rbg-2 – Rab3 GTPase-activating protein regulatory subunit, Caenorhabditis elegans

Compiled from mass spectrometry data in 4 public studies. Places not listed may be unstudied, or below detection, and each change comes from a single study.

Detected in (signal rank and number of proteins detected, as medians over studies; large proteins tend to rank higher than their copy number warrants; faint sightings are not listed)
young adult  rank 2600 of 5400 (1 study)
whole animal  rank 3900 of 6000 (1 study)

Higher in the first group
day 6 vs day 0, wild type [insoluble protein aggregates from Caenorhabditis elegans]: 1.5x (n=3)

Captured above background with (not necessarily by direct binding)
Sip1 pull-down vs pre-immune serum control, at 20 °C [antiserum co-immunoprecipitations from lysate of mixed-stage Caenorhabditis elegans worms]: quantified only in Sip1 20 °C (n=3)
Hsp16.2 pull-down vs pre-immune serum control, at 20 °C [antiserum co-immunoprecipitations from lysate of mixed-stage Caenorhabditis elegans worms]: quantified only in Hsp16.2 20 °C (n=3)